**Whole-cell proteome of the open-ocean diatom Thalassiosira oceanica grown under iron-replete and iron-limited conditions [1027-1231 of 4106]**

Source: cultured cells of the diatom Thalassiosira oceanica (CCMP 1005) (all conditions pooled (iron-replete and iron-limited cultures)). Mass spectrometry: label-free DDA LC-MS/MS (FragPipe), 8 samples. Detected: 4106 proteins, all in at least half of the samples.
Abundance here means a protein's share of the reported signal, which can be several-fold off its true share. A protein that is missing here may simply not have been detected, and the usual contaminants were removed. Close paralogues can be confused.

gene,protein_name,amount (ppm)
THAOC_14935,Uncharacterized protein,85
THAOC_03575,EamA domain-containing protein,85
THAOC_08217,Uncharacterized protein,85
THAOC_03479,Proteasome subunit beta,85
THAOC_35433,Histidine kinase/HSP90-like ATPase domain-containing protein,85
THAOC_07536,C2 domain-containing protein,84
THAOC_32204,RNA helicase,84
THAOC_32875,valine--tRNA ligase,84
THAOC_02300,PAP_fibrillin domain-containing protein,84
THAOC_12809,Uncharacterized protein,83
THAOC_37816,isoleucine--tRNA ligase,83
THAOC_13413,Uncharacterized protein,83
THAOC_14571,NAD(P)-binding domain-containing protein,83
THAOC_35770,Vesicle transport v-SNARE N-terminal domain-containing protein,83
THAOC_01225,EamA domain-containing protein,82
THAOC_31975,"1,3-beta-glucan synthase",82
THAOC_34613,Uroporphyrinogen decarboxylase (URO-D) domain-containing protein,82
THAOC_08590,NADH dehydrogenase [ubiquinone] 1 beta subcomplex subunit 9,82
THAOC_26120,"Succinate dehydrogenase [ubiquinone] iron-sulfur subunit, mitochondrial",82
THAOC_11357,Molybdate-anion transporter,82
THAOC_16411,Uncharacterized protein,81
THAOC_11616,threonine--tRNA ligase,81
THAOC_35252,Pyridine nucleotide-disulfide oxidoreductase domain-containing protein 1,81
THAOC_27449,Protochlorophyllide reductase,81
THAOC_00435,GH16 domain-containing protein,81
THAOC_10267,Gamma carbonic anhydrase,81
THAOC_11102,Uncharacterized protein,81
THAOC_05937,PA domain-containing protein,81
THAOC_17112,ABC transmembrane type-1 domain-containing protein,81
THAOC_01652,Nascent polypeptide-associated complex subunit alpha-like UBA domain-containing protein,81
THAOC_02285,Glutamine amidotransferase type-1 domain-containing protein,80
THAOC_03544,Uncharacterized protein,80
THAOC_19818,PAS domain-containing protein,80
THAOC_02907,Proton-translocating NAD(P)(+) transhydrogenase,80
THAOC_33848,Uncharacterized protein,80
THAOC_23070,Short-chain dehydrogenase,80
THAOC_05864,HU family DNA-binding protein,80
THAOC_16985,PDZ domain-containing protein,80
THAOC_22787,Adenylate kinase,79
THAOC_32335,STI1 domain-containing protein,79
THAOC_03194,UBC core domain-containing protein,79
rpl11,"50S ribosomal protein L11, chloroplastic",79
THAOC_14307,Ricin B-type lectin domain-containing protein,79
THAOC_01379,Uncharacterized protein,79
THAOC_03261,Uncharacterized protein,79
THAOC_36180,Shikimate kinase,78
THAOC_16807,Ion_trans_2 domain-containing protein,78
THAOC_19570,pyruvate carboxylase,78
THAOC_00291,Uncharacterized protein,78
THAOC_17307,ENTH domain-containing protein,78
THAOC_11283,4-hydroxy-3-methylbut-2-en-1-yl diphosphate synthase,78
THAOC_04891,FAD/NAD(P)-binding domain-containing protein,78
THAOC_27938,protein-synthesizing GTPase,77
THAOC_13572,Uncharacterized protein,77
THAOC_28951,Thioredoxin domain-containing protein,77
THAOC_06800,Uncharacterized protein,77
THAOC_22750,Protein kinase domain-containing protein,77
THAOC_04516,AAA+ ATPase domain-containing protein,77
THAOC_34388,ATP phosphoribosyltransferase,76
THAOC_04712,Peptidase C1A papain C-terminal domain-containing protein,76
THAOC_12878,Uncharacterized protein,76
THAOC_35742,PX domain-containing protein,76
THAOC_37195,Sulfate_transp domain-containing protein,76
THAOC_23663,Pentapeptide repeat protein,76
THAOC_05377,Uncharacterized protein,76
THAOC_31543,Rhodanese domain-containing protein,76
THAOC_02369,Uncharacterized protein,76
THAOC_03457,Uncharacterized protein,75
THAOC_31081,F_actin_bund_C domain-containing protein,75
THAOC_13951,J domain-containing protein,75
THAOC_03541,NADH dehydrogenase [ubiquinone] 1 alpha subcomplex subunit 12,75
THAOC_29331,Transmembrane protein,75
THAOC_31014,Peptidase A1 domain-containing protein,75
THAOC_37568,Uncharacterized protein,75
THAOC_02383,Enoyl reductase (ER) domain-containing protein,75
THAOC_22342,ABC transmembrane type-1 domain-containing protein,75
THAOC_24128,Mitochondrial import inner membrane translocase subunit TIM22,74
THAOC_32495,Uncharacterized protein,74
THAOC_25170,NADH dehydrogenase [ubiquinone] iron-sulfur protein 5,74
THAOC_26001,Uncharacterized protein,74
THAOC_00118,PUB domain-containing protein,74
THAOC_02363,assimilatory sulfite reductase (ferredoxin),74
THAOC_32277,Uncharacterized protein,74
THAOC_07212,Nudix hydrolase domain-containing protein,74
THAOC_34915,Folate_rec domain-containing protein,74
THAOC_22673,Amino_oxidase domain-containing protein,74
THAOC_24111,Hsp90 chaperone protein kinase-targeting subunit,74
THAOC_29429,peptidylprolyl isomerase,74
THAOC_16292,Choline/carnitine acyltransferase domain-containing protein,74
THAOC_34298,Cofac_haem_bdg domain-containing protein,74
LSM5,U6 snRNA-associated Sm-like protein LSm5,73
THAOC_08972,AAA+ ATPase domain-containing protein,73
THAOC_16757,NAD-dependent epimerase/dehydratase domain-containing protein,73
THAOC_31091,Uncharacterized protein,73
THAOC_21568,Uncharacterized protein,73
THAOC_03295,Tr-type G domain-containing protein,73
THAOC_17488,Amino acid transporter transmembrane domain-containing protein,73
THAOC_26744,Uncharacterized protein,72
THAOC_00279,Cytochrome b5 heme-binding domain-containing protein,72
THAOC_06661,Cell division protein FtsZ,72
THAOC_21976,Transmembrane protein,72
THAOC_10448,Methionine adenosyltransferase,72
THAOC_02529,SnoaL-like domain-containing protein,72
THAOC_03350,MARVEL domain-containing protein,72
THAOC_32212,Helicase ATP-binding domain-containing protein,72
THAOC_06637,peptidylprolyl isomerase,72
THAOC_21701,WSC domain-containing protein,72
THAOC_08591,Uncharacterized protein,71
THAOC_05385,Ornithine carbamoyltransferase,71
THAOC_14520,DUF1995 domain-containing protein,71
THAOC_09745,Methyltransf_11 domain-containing protein,71
THAOC_34460,Nitrate reductase,71
THAOC_31798,Methyltransferase type 11 domain-containing protein,71
THAOC_37491,DUF1279 domain-containing protein,71
THAOC_08541,Transcriptional regulatory protein,71
THAOC_33127,GrpE protein homolog,71
THAOC_04879,SMARCC C-terminal domain-containing protein,70
THAOC_12670,ABC1 atypical kinase-like domain-containing protein,70
THAOC_18774,Copper type II ascorbate-dependent monooxygenase C-terminal domain-containing protein,70
THAOC_15978,DUF2040 domain-containing protein,70
THAOC_02274,L51_S25_CI-B8 domain-containing protein,70
THAOC_12590,Uncharacterized protein,70
THAOC_25394,GOLD domain-containing protein,70
THAOC_28561,AAA+ ATPase domain-containing protein,70
THAOC_30273,NAD-dependent epimerase/dehydratase domain-containing protein,70
THAOC_03022,60S ribosomal protein L31,69
THAOC_01962,Mitochondrial import inner membrane translocase subunit TIM50,69
THAOC_02890,histidinol-phosphatase,69
THAOC_29980,Methylthioribose-1-phosphate isomerase,69
THAOC_34769,Apple domain-containing protein,69
THAOC_23649,MI domain-containing protein,69
THAOC_37248,MIR domain-containing protein,69
THAOC_35331,Cytochrome P450,69
THAOC_04822,Redoxin domain-containing protein,69
THAOC_27469,Uncharacterized protein,69
THAOC_11001,t-SNARE coiled-coil homology domain-containing protein,69
THAOC_02844,Uncharacterized protein,69
THAOC_29822,G_PROTEIN_RECEP_F1_2 domain-containing protein,69
THAOC_15371,HIT domain-containing protein,69
THAOC_11459,C2 domain-containing protein,68
THAOC_37569,Major facilitator superfamily (MFS) profile domain-containing protein,68
THAOC_25566,ERp29 domain-containing protein,68
THAOC_14709,Carboxypeptidase,68
THAOC_36140,Uncharacterized protein,68
THAOC_18857,Uncharacterized protein,68
THAOC_11728,Uncharacterized protein,68
THAOC_03013,Eukaryotic peptide chain release factor subunit 1,68
THAOC_33295,Uncharacterized protein,68
THAOC_33731,Phosphoenolpyruvate carboxylase,68
THAOC_18630,CIA30 domain-containing protein,68
THAOC_33765,Uncharacterized protein,68
THAOC_00525,LRRNT_2 domain-containing protein,68
THAOC_00496,chitin synthase,67
THAOC_03987,Histone H2A,67
THAOC_16908,PsbP domain-containing protein,67
THAOC_26419,Protein transport protein SEC23,67
THAOC_11041,Uncharacterized protein,67
THAOC_35736,J domain-containing protein,67
THAOC_13519,t-SNARE coiled-coil homology domain-containing protein,67
THAOC_36561,CDC48 N-terminal subdomain domain-containing protein,67
THAOC_37888,CAAX prenyl protease,66
THAOC_36304,Uncharacterized protein,66
THAOC_08168,Alpha-L-rhamnosidase six-hairpin glycosidase domain-containing protein,66
THAOC_27303,Association with the SNF1 complex (ASC) domain-containing protein,66
THAOC_10407,Uncharacterized protein,66
THAOC_28093,Acylphosphatase-like domain-containing protein,66
THAOC_16773,ShKT domain-containing protein,66
THAOC_08355,Uncharacterized protein,66
THAOC_04869,Succinate dehydrogenase assembly factor 3,66
THAOC_05490,Small nuclear ribonucleoprotein Sm D3,66
THAOC_22516,Peptidase M50 domain-containing protein,66
THAOC_09238,UBC core domain-containing protein,66
THAOC_00939,C-CAP/cofactor C-like domain-containing protein,66
THAOC_03817,aspartate--tRNA ligase,66
THAOC_32281,Uncharacterized protein,66
THAOC_14521,EF-hand domain-containing protein,65
THAOC_02931,TRP C-terminal domain-containing protein,65
THAOC_33748,3-isopropylmalate dehydratase,65
THAOC_09683,Protein kinase domain-containing protein,65
THAOC_11914,SCP domain-containing protein,65
THAOC_16558,Phosphofructokinase domain-containing protein,64
THAOC_22079,Prolyl endopeptidase,64
THAOC_36968,Peptidase_M50 domain-containing protein,64
THAOC_02668,Uncharacterized protein,64
THAOC_17578,Uncharacterized protein,64
THAOC_32466,Acetylornithine transaminase,64
THAOC_12525,Aminomethyltransferase,64
THAOC_10241,Gfo/Idh/MocA-like oxidoreductase N-terminal domain-containing protein,64
THAOC_21745,MFS domain-containing protein,64
THAOC_21298,Glucose-6-phosphate 1-epimerase,64
THAOC_35386,Trypanothione reductase,64
THAOC_17198,Cytosol aminopeptidase domain-containing protein,64
THAOC_33543,VWFA domain-containing protein,64
THAOC_11615,TGS domain-containing protein,64
THAOC_09489,Sugar phosphate transporter domain-containing protein,64
THAOC_03612,CSD domain-containing protein,64
THAOC_30772,phosphoserine phosphatase,64
THAOC_33847,Uncharacterized protein,64
THAOC_25221,cGMP-dependent protein kinase,63
THAOC_17195,MFS domain-containing protein,63
ycf89,Putative Ycf89,63
THAOC_18477,Uncharacterized protein,63
rpl6,"50S ribosomal protein L6, chloroplastic",63
THAOC_31231,NOT2_3_5 domain-containing protein,63
THAOC_34609,EF-hand domain-containing protein,63